# fam129bb (Niban apoptosis regulator 2b), Danio rerio

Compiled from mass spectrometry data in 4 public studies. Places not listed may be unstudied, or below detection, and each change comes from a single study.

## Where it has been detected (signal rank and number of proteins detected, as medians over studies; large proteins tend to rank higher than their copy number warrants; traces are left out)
• larval trunk | no. 620 of 5700 (1 study)
• embryo | no. 3200 of 7700 (1 study)
• larva | no. 3200 of 6000 (1 study)
• ventricle | no. 3400 of 5000 (1 study)